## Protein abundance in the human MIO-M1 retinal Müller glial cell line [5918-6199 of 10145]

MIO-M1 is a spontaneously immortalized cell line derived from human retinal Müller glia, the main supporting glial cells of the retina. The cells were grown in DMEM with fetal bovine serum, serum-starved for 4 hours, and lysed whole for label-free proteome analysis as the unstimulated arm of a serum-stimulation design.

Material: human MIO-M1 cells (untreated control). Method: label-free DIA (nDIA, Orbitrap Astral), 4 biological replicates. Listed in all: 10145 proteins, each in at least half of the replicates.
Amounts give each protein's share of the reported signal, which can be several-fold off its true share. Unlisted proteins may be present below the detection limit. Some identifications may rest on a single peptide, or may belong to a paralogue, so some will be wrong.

5918. SORBS2, Sorbin and SH3 domain-containing protein 2; 10 ppm
5919. AKAP1, A-kinase anchor protein 1, mitochondrial; 10 ppm
5920. SMG5, Nonsense-mediated mRNA decay factor SMG5; 10 ppm
5921. IDUA, Alpha-L-iduronidase; 10 ppm
5922. TAF5, Transcription initiation factor TFIID subunit 5; 10 ppm
5923. BIRC2, Baculoviral IAP repeat-containing protein 2; 10 ppm
5924. POLR2M, DNA-directed RNA polymerase II subunit GRINL1A; 10 ppm
5925. ARMH3, Armadillo-like helical domain-containing protein 3; 10 ppm
5926. IQCA1, Dynein regulatory complex protein 11; 10 ppm
5927. NR2C2, Nuclear receptor subfamily 2 group C member 2; 10 ppm
5928. SFT2D3, Vesicle transport protein SFT2C; 10 ppm
5929. MFSD5, Molybdate-anion transporter; 10 ppm
5930. SLC8A1, Sodium/calcium exchanger 1; 10 ppm
5931. SOWAHC, Ankyrin repeat domain-containing protein SOWAHC; 10 ppm
5932. RASL12, Ras-like protein family member 12; 10 ppm
5933. BORCS6, BLOC-1-related complex subunit 6; 10 ppm
5934. INPP4B, Inositol polyphosphate 4-phosphatase type II; 10 ppm
5935. DHX34, Probable ATP-dependent RNA helicase DHX34; 10 ppm
5936. ARSL, Arylsulfatase L; 10 ppm
5937. PCGF6, Polycomb group RING finger protein 6; 10 ppm
5938. SH3BP2, SH3 domain-binding protein 2; 10 ppm
5939. TCF12, Transcription factor 12; 10 ppm
5940. RBM24, RNA-binding protein 24; 10 ppm
5941. HAX1, HCLS1-associated protein X-1; 10 ppm
5942. CCDC168, Leucine-rich repeat transmembrane protein CCDC168; 10 ppm, found in 3 of 4
5943. ERBB2, Receptor tyrosine-protein kinase erbB-2; 10 ppm
5944. YBEY, Endoribonuclease YbeY; 10 ppm
5945. GALNT12, Polypeptide N-acetylgalactosaminyltransferase 12; 10 ppm
5946. HDAC8, Histone deacetylase 8; 10 ppm
5947. E2F4, Transcription factor E2F4; 10 ppm
5948. MTERF3, Transcription termination factor 3, mitochondrial; 10 ppm
5949. DHX35, Probable ATP-dependent RNA helicase DHX35; 10 ppm
5950. PRDM10, PR domain zinc finger protein 10; 10 ppm
5951. KLHL11, Kelch-like protein 11; 10 ppm
5952. SNIP1, Smad nuclear-interacting protein 1; 10 ppm
5953. NVL, Nuclear valosin-containing protein-like; 10 ppm
5954. DOCK11, Dedicator of cytokinesis protein 11; 10 ppm
5955. C1GALT1C1, C1GALT1-specific chaperone 1; 10 ppm
5956. ATF6B, Cyclic AMP-dependent transcription factor ATF-6 beta; 10 ppm
5957. TMEM237, Transmembrane protein 237; 10 ppm
5958. NSUN4, 5-cytosine rRNA methyltransferase NSUN4; 10 ppm
5959. PHKA2, Phosphorylase b kinase regulatory subunit alpha, liver isoform; 10 ppm
5960. COQ7, NADPH-dependent 3-demethoxyubiquinone 3-hydroxylase, mitochondrial; 10 ppm
5961. INPP4A, Inositol polyphosphate-4-phosphatase type I A; 10 ppm
5962. ASPM, Abnormal spindle-like microcephaly-associated protein; 10 ppm
5963. PURG, Purine-rich element-binding protein gamma; 10 ppm
5964. TRAPPC2/TRAPPC2B, Trafficking protein particle complex subunit 2; 10 ppm
5965. BECN1, Beclin-1; 10 ppm
5966. TRIM65, E3 ubiquitin-protein ligase TRIM65; 10 ppm
5967. POLG2, DNA polymerase subunit gamma-2; 10 ppm
5968. ZNF292, Zinc finger protein 292; 10 ppm
5969. TBX2, T-box transcription factor TBX2; 10 ppm
5970. ALKBH4, Alpha-ketoglutarate-dependent dioxygenase alkB homolog 4; 10 ppm
5971. CTSS, Cathepsin S; 10 ppm
5972. EEPD1, Endonuclease/exonuclease/phosphatase family domain-containing protein 1; 10 ppm
5973. CXCL12, Stromal cell-derived factor 1; 10 ppm
5974. SFXN2, Sideroflexin-2; 10 ppm
5975. RFX3, Transcription factor RFX3; 10 ppm
5976. PRMT7, Protein arginine N-methyltransferase 7; 10 ppm
5977. CDAN1, Codanin-1; 10 ppm
5978. F3, Tissue factor; 10 ppm
5979. NSMCE2, E3 SUMO-protein ligase NSE2; 10 ppm
5980. IFITM10, Interferon-induced transmembrane protein 10; 10 ppm
5981. INTS12, Integrator complex subunit 12; 10 ppm
5982. PRKCE, Protein kinase C epsilon type; 10 ppm
5983. PLSCR3, Phospholipid scramblase 3; 10 ppm
5984. CALHM5, Calcium homeostasis modulator protein 5; 10 ppm
5985. TAX1BP1, Tax1-binding protein 1; 10 ppm
5986. RMI2, RecQ-mediated genome instability protein 2; 10 ppm
5987. FUT8, Alpha-(1,6)-fucosyltransferase; 10 ppm
5988. TEFM, Transcription elongation factor, mitochondrial; 10 ppm
5989. LIMK1, LIM domain kinase 1; 10 ppm
5990. ATG12, Ubiquitin-like protein ATG12; 10 ppm
5991. ORC1, Origin recognition complex subunit 1; 10 ppm
5992. ADAM15, Disintegrin and metalloproteinase domain-containing protein 15; 9.9 ppm
5993. BLTP3B, Bridge-like lipid transfer protein family member 3B; 9.9 ppm
5994. ABCD2, ATP-binding cassette sub-family D member 2; 9.9 ppm
5995. PRR11, Proline-rich protein 11; 9.9 ppm
5996. CCDC117, Coiled-coil domain-containing protein 117; 9.9 ppm
5997. PANK3, Pantothenate kinase 3; 9.9 ppm
5998. MAP4K2, Mitogen-activated protein kinase kinase kinase kinase 2; 9.9 ppm
5999. TMEM259, Membralin; 9.9 ppm
6000. FMN2, Formin-2; 9.9 ppm
6001. TLE5, TLE family member 5; 9.9 ppm
6002. PPCDC, Phosphopantothenoylcysteine decarboxylase; 9.9 ppm
6003. EFNB1, Ephrin-B1; 9.9 ppm
6004. SDC2, Syndecan-2; 9.9 ppm
6005. SEPTIN5, Septin-5; 9.9 ppm
6006. SPIRE1, Protein spire homolog 1; 9.9 ppm
6007. PNPLA4, Patatin-like phospholipase domain-containing protein 4; 9.9 ppm
6008. TAF12, Transcription initiation factor TFIID subunit 12; 9.9 ppm
6009. SLMAP, Sarcolemmal membrane-associated protein; 9.9 ppm
6010. ACTR6, Actin-related protein 6; 9.9 ppm
6011. SGPP1, Sphingosine-1-phosphate phosphatase 1; 9.8 ppm
6012. FOXJ3, Forkhead box protein J3; 9.8 ppm
6013. WDR54, WD repeat-containing protein 54; 9.8 ppm
6014. MSL2, E3 ubiquitin-protein ligase MSL2; 9.8 ppm
6015. MAZ, Myc-associated zinc finger protein; 9.8 ppm
6016. TMEM63A, Mechanosensitive cation channel TMEM63A; 9.8 ppm
6017. COQ8B, Atypical kinase COQ8B, mitochondrial; 9.8 ppm
6018. WEE1, Wee1-like protein kinase; 9.8 ppm
6019. ATR, Serine/threonine-protein kinase ATR; 9.8 ppm
6020. KNL1, Outer kinetochore KNL1 complex subunit KNL1; 9.8 ppm
6021. CFAP36, Cilia- and flagella-associated protein 36; 9.8 ppm
6022. RDH10, Retinol dehydrogenase 10; 9.8 ppm
6023. UHRF2, E3 ubiquitin-protein ligase UHRF2; 9.8 ppm
6024. TMLHE, Trimethyllysine dioxygenase, mitochondrial; 9.8 ppm
6025. APBB2, Amyloid beta precursor protein binding family B member 2; 9.8 ppm
6026. KRT10, Keratin, type I cytoskeletal 10; 9.8 ppm
6027. MTAP, S-methyl-5'-thioadenosine phosphorylase; 9.8 ppm
6028. NOL8, Nucleolar protein 8; 9.8 ppm
6029. RNF5, E3 ubiquitin-protein ligase RNF5; 9.8 ppm
6030. UBE2B, Ubiquitin-conjugating enzyme E2 B; 9.8 ppm
6031. MAD2L2, Mitotic spindle assembly checkpoint protein MAD2B; 9.8 ppm
6032. CDR2, Cerebellar degeneration-related protein 2; 9.8 ppm
6033. SHKBP1, SH3KBP1-binding protein 1; 9.8 ppm
6034. IGFBP5, Insulin-like growth factor-binding protein 5; 9.7 ppm
6035. BCL7B, B-cell CLL/lymphoma 7 protein family member B; 9.7 ppm
6036. D2HGDH, D-2-hydroxyglutarate dehydrogenase, mitochondrial; 9.7 ppm
6037. METTL8, tRNA N(3)-cytidine methyltransferase METTL8, mitochondrial; 9.7 ppm
6038. POMGNT2, Protein O-linked-mannose beta-1,4-N-acetylglucosaminyltransferase 2; 9.7 ppm
6039. LAMC3, Laminin subunit gamma-3; 9.7 ppm
6040. PCCA, Propionyl-CoA carboxylase alpha chain, mitochondrial; 9.7 ppm
6041. RAC3, Ras-related C3 botulinum toxin substrate 3; 9.7 ppm
6042. SCO2, Protein SCO2 homolog, mitochondrial; 9.7 ppm
6043. CDR2L, Cerebellar degeneration-related protein 2-like; 9.7 ppm
6044. GSTCD, Glutathione S-transferase C-terminal domain-containing protein; 9.7 ppm
6045. ROMO1, Reactive oxygen species modulator 1; 9.7 ppm
6046. DMAC1, Distal membrane-arm assembly complex protein 1; 9.7 ppm
6047. MMADHC, Cobalamin trafficking protein CblD; 9.7 ppm
6048. CARD16, Caspase recruitment domain-containing protein 16; 9.7 ppm
6049. PHKA1, Phosphorylase b kinase regulatory subunit alpha, skeletal muscle isoform; 9.7 ppm
6050. KIN, DNA/RNA-binding protein KIN17; 9.7 ppm
6051. GNG10, Guanine nucleotide-binding protein G(I)/G(S)/G(O) subunit gamma-10; 9.7 ppm
6052. NADSYN1, Glutamine-dependent NAD(+) synthetase; 9.7 ppm
6053. PDE8A, High affinity cAMP-specific and IBMX-insensitive 3',5'-cyclic phosphodiesterase 8A; 9.7 ppm
6054. CA8, Carbonic anhydrase-related protein; 9.7 ppm
6055. PPP6R2, Serine/threonine-protein phosphatase 6 regulatory subunit 2; 9.6 ppm
6056. PPP2R3A, Serine/threonine-protein phosphatase 2A regulatory subunit B'' subunit alpha; 9.6 ppm
6057. DTWD1, tRNA-uridine aminocarboxypropyltransferase 1; 9.6 ppm
6058. ZNRF2, E3 ubiquitin-protein ligase ZNRF2; 9.6 ppm
6059. TRIM14, Tripartite motif-containing protein 14; 9.6 ppm
6060. ANK1, Ankyrin-1; 9.6 ppm
6061. LIN54, Protein lin-54 homolog; 9.6 ppm
6062. MMACHC, Cyanocobalamin reductase / alkylcobalamin dealkylase; 9.6 ppm
6063. FAM133B, Protein FAM133B; 9.6 ppm
6064. TRAPPC9, Trafficking protein particle complex subunit 9; 9.6 ppm
6065. MLST8, Target of rapamycin complex subunit LST8; 9.6 ppm
6066. SLC20A1, Sodium-dependent phosphate transporter 1; 9.6 ppm
6067. EEF2K, Eukaryotic elongation factor 2 kinase; 9.6 ppm
6068. POLR1H, DNA-directed RNA polymerase I subunit RPA12; 9.6 ppm
6069. DIRAS1, GTP-binding protein Di-Ras1; 9.6 ppm
6070. ASAP2, Arf-GAP with SH3 domain, ANK repeat and PH domain-containing protein 2; 9.6 ppm
6071. DDA1, DET1- and DDB1-associated protein 1; 9.6 ppm
6072. CENPS, Centromere protein S; 9.6 ppm
6073. SNX14, Sorting nexin-14; 9.6 ppm
6074. WRAP53, Telomerase Cajal body protein 1; 9.6 ppm
6075. SH3D19, SH3 domain-containing protein 19; 9.5 ppm
6076. SRFBP1, Serum response factor-binding protein 1; 9.5 ppm
6077. EPHB3, Ephrin type-B receptor 3; 9.5 ppm
6078. LDAF1, Lipid droplet assembly factor 1; 9.5 ppm
6079. CEP85, Centrosomal protein of 85 kDa; 9.5 ppm
6080. CTNNAL1, Alpha-catulin; 9.5 ppm
6081. FYCO1, FYVE and coiled-coil domain-containing protein 1; 9.5 ppm
6082. GDF9, Growth/differentiation factor 9; 9.5 ppm
6083. MTRES1, Mitochondrial transcription rescue factor 1; 9.5 ppm
6084. NEPRO, Nucleolus and neural progenitor protein; 9.5 ppm
6085. PARP2, Poly [ADP-ribose] polymerase 2; 9.5 ppm
6086. OSBPL2, Oxysterol-binding protein-related protein 2; 9.5 ppm
6087. CRADD, Death domain-containing protein CRADD; 9.5 ppm
6088. DYNC2I2, Cytoplasmic dynein 2 intermediate chain 2; 9.5 ppm
6089. AKAP11, A-kinase anchor protein 11; 9.5 ppm
6090. ARHGAP32, Rho GTPase-activating protein 32; 9.5 ppm
6091. FIGNL1, Fidgetin-like protein 1; 9.5 ppm
6092. LRCH1, Leucine-rich repeat and calponin homology domain-containing protein 1; 9.5 ppm
6093. RPAP2, Putative RNA polymerase II subunit B1 CTD phosphatase RPAP2; 9.5 ppm
6094. UVRAG, UV radiation resistance-associated gene protein; 9.5 ppm
6095. ULK3, Serine/threonine-protein kinase ULK3; 9.5 ppm
6096. MAGI3, Membrane-associated guanylate kinase, WW and PDZ domain-containing protein 3; 9.5 ppm
6097. POLR3A, DNA-directed RNA polymerase III subunit RPC1; 9.5 ppm
6098. SLC2A3, Solute carrier family 2, facilitated glucose transporter member 3; 9.4 ppm
6099. CXADR, Coxsackievirus and adenovirus receptor; 9.4 ppm
6100. AIF1L, Allograft inflammatory factor 1-like; 9.4 ppm
6101. NFRKB, Nuclear factor related to kappa-B-binding protein; 9.4 ppm
6102. MED22, Mediator of RNA polymerase II transcription subunit 22; 9.4 ppm
6103. ZNF813, Zinc finger protein 813; 9.4 ppm
6104. SRGAP1, SLIT-ROBO Rho GTPase-activating protein 1; 9.4 ppm
6105. C3orf38, Uncharacterized protein C3orf38; 9.4 ppm
6106. SZT2, KICSTOR complex protein SZT2; 9.4 ppm
6107. PITPNM1, Membrane-associated phosphatidylinositol transfer protein 1; 9.4 ppm
6108. KRT27, Keratin, type I cytoskeletal 27; 9.4 ppm
6109. BAZ2A, Bromodomain adjacent to zinc finger domain protein 2A; 9.4 ppm
6110. PARS2, Probable proline--tRNA ligase, mitochondrial; 9.4 ppm
6111. MADD, MAP kinase-activating death domain protein; 9.4 ppm
6112. FAM53C, Protein FAM53C; 9.4 ppm
6113. ZNF185, Zinc finger protein 185; 9.4 ppm
6114. ZBTB10, Zinc finger and BTB domain-containing protein 10; 9.4 ppm
6115. TNFAIP2, Tumor necrosis factor alpha-induced protein 2; 9.4 ppm
6116. ADCY6, Adenylate cyclase type 6; 9.4 ppm
6117. IQSEC1, IQ motif and SEC7 domain-containing protein 1; 9.4 ppm
6118. MRPS14, Small ribosomal subunit protein uS14m; 9.4 ppm
6119. CCNY, Cyclin-Y; 9.4 ppm
6120. GTF2H1, General transcription factor IIH subunit 1; 9.4 ppm
6121. ARSA, Arylsulfatase A; 9.4 ppm
6122. ZNF609, Zinc finger protein 609; 9.4 ppm
6123. SC5D, Lathosterol oxidase; 9.4 ppm
6124. RSBN1L, Lysine-specific demethylase RSBN1L; 9.4 ppm
6125. SLC26A2, Sulfate transporter; 9.4 ppm
6126. DDX59, Probable ATP-dependent RNA helicase DDX59; 9.4 ppm
6127. DHRS11, Dehydrogenase/reductase SDR family member 11; 9.4 ppm
6128. SNUPN, Snurportin-1; 9.3 ppm
6129. FCHSD2, F-BAR and double SH3 domains protein 2; 9.3 ppm
6130. ZNF687, Zinc finger protein 687; 9.3 ppm
6131. MAP7D3, MAP7 domain-containing protein 3; 9.3 ppm
6132. MT-ATP8, ATP synthase F(0) complex subunit 8; 9.3 ppm
6133. SOD3, Extracellular superoxide dismutase [Cu-Zn]; 9.3 ppm
6134. CAMLG, Guided entry of tail-anchored proteins factor CAMLG; 9.3 ppm
6135. NKIRAS1, NF-kappa-B inhibitor-interacting Ras-like protein 1; 9.3 ppm
6136. TMEM167B, Protein kish-B; 9.3 ppm
6137. GMEB1, Glucocorticoid modulatory element-binding protein 1; 9.3 ppm
6138. HDDC3, Guanosine-3',5'-bis(diphosphate) 3'-pyrophosphohydrolase MESH1; 9.3 ppm
6139. HJURP, Holliday junction recognition protein; 9.3 ppm
6140. ATP11B, Phospholipid-transporting ATPase IF; 9.3 ppm
6141. MCUR1, Mitochondrial calcium uniporter regulator 1; 9.3 ppm
6142. KIF18B, Kinesin-like protein KIF18B; 9.3 ppm
6143. CABIN1, Calcineurin-binding protein cabin-1; 9.3 ppm
6144. AGTPBP1, Cytosolic carboxypeptidase 1; 9.3 ppm
6145. ZFYVE9, Zinc finger FYVE domain-containing protein 9; 9.3 ppm
6146. PIMREG, Protein PIMREG; 9.3 ppm
6147. DACT3, Dapper homolog 3; 9.3 ppm
6148. PGPEP1, Pyroglutamyl-peptidase 1; 9.3 ppm
6149. STAT4, Signal transducer and activator of transcription 4; 9.3 ppm
6150. MTO1, 5-taurinomethyluridine-[tRNA] synthase subunit MTO1, mitochondrial; 9.3 ppm
6151. ZNF512B, Zinc finger protein 512B; 9.3 ppm
6152. ZHX3, Zinc fingers and homeoboxes protein 3; 9.3 ppm
6153. GGT7, Glutathione hydrolase 7; 9.3 ppm
6154. ELMO1, Engulfment and cell motility protein 1; 9.3 ppm
6155. SLC35B4, Nucleotide sugar transporter SLC35B4; 9.3 ppm
6156. IQSEC2, IQ motif and SEC7 domain-containing protein 2; 9.3 ppm
6157. CKS2, Cyclin-dependent kinases regulatory subunit 2; 9.2 ppm
6158. OPHN1, Oligophrenin-1; 9.2 ppm
6159. PEX13, Peroxisomal membrane protein PEX13; 9.2 ppm
6160. MYO19, Unconventional myosin-XIX; 9.2 ppm
6161. WDR62, WD repeat-containing protein 62; 9.2 ppm
6162. FBXO38, F-box only protein 38; 9.2 ppm
6163. PIK3CB, Phosphatidylinositol 4,5-bisphosphate 3-kinase catalytic subunit beta isoform; 9.2 ppm
6164. WIPI1, WD repeat domain phosphoinositide-interacting protein 1; 9.2 ppm
6165. EAPP, E2F-associated phosphoprotein; 9.2 ppm
6166. COL16A1, Collagen alpha-1(XVI) chain; 9.2 ppm
6167. BCL2L12, Bcl-2-like protein 12; 9.2 ppm
6168. DCLK1, Serine/threonine-protein kinase DCLK1; 9.2 ppm
6169. FHL3, Four and a half LIM domains protein 3; 9.2 ppm
6170. FARS2, Phenylalanine--tRNA ligase, mitochondrial; 9.2 ppm
6171. PIGO, GPI ethanolamine phosphate transferase 3, catalytic subunit; 9.2 ppm
6172. SUFU, Suppressor of fused homolog; 9.2 ppm
6173. ARL15, ADP-ribosylation factor-like protein 15; 9.2 ppm
6174. DCAF11, DDB1- and CUL4-associated factor 11; 9.2 ppm
6175. TAF13, Transcription initiation factor TFIID subunit 13; 9.2 ppm
6176. TENT4B, Terminal nucleotidyltransferase 4B; 9.2 ppm
6177. RAB30, Ras-related protein Rab-30; 9.2 ppm
6178. TMEM63B, Mechanosensitive cation channel TMEM63B; 9.2 ppm
6179. FAM111A, Serine protease FAM111A; 9.2 ppm
6180. PPP1R35, Protein phosphatase 1 regulatory subunit 35; 9.2 ppm
6181. GXYLT1, Glucoside xylosyltransferase 1; 9.2 ppm
6182. TUT1, Speckle targeted PIP5K1A-regulated poly(A) polymerase; 9.2 ppm
6183. MED31, Mediator of RNA polymerase II transcription subunit 31; 9.2 ppm
6184. TTC21B, Tetratricopeptide repeat protein 21B; 9.2 ppm
6185. MRPS18C, Small ribosomal subunit protein bS18m; 9.2 ppm
6186. TTC5, Tetratricopeptide repeat protein 5; 9.2 ppm
6187. SEPTIN1, Septin-1; 9.2 ppm
6188. SYDE1, Rho GTPase-activating protein SYDE1; 9.2 ppm
6189. CHAC2, Glutathione-specific gamma-glutamylcyclotransferase 2; 9.2 ppm
6190. MSI1, RNA-binding protein Musashi homolog 1; 9.2 ppm, found in 2 of 4
6191. BST1, ADP-ribosyl cyclase/cyclic ADP-ribose hydrolase 2; 9.1 ppm
6192. STAT5B, Signal transducer and activator of transcription 5B; 9.1 ppm
6193. DENND10, DENN domain-containing protein 10; 9.1 ppm
6194. HABP4, Intracellular hyaluronan-binding protein 4; 9.1 ppm
6195. P4HTM, Transmembrane prolyl 4-hydroxylase; 9.1 ppm
6196. TAF9B, Transcription initiation factor TFIID subunit 9B; 9.1 ppm
6197. AP4M1, AP-4 complex subunit mu-1; 9.1 ppm
6198. GIGYF1, GRB10-interacting GYF protein 1; 9.1 ppm
6199. PPP1R37, Protein phosphatase 1 regulatory subunit 37; 9.1 ppm